**PGM2 PGM2 protein, Bos taurus**

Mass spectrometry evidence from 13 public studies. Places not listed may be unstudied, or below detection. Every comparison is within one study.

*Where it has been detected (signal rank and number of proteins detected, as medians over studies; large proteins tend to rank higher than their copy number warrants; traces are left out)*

submandibular gland  #52 of 3100 (1 study)
rumen epithelium  #140 of 3000 (1 study)
anterior pituitary  #170 of 3800 (1 study)
testis  #240 of 4400 (1 study)
kidney  #260 of 5200 (1 study)
arcuate nucleus  #270 of 4300 (1 study)
MDBK cells  #330 of 3100 (1 study)
MDBK cells (Bos taurus with Caprine alphaherpesvirus 1)  #340 of 3100 (1 study)
corpus luteum  #340 of 1700 (1 study)
endometrial epithelial cells  #650 of 1700 (1 study)
cumulus cells  #790 of 2100 (1 study)
blastocyst  #830 of 2300 (1 study)
vitreous humor  #710 of 1200 (1 study)

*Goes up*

TNFα/IL-6/sIL-6R cytokines vs untreated, in culture medium of knee articular cartilage explants from 1-2-week-old calves: 6.4× (n=3)
pregnancy month >7 vs month 1-2, in corpus luteum of German Fleckvieh dairy cows: 1.8× (n=8)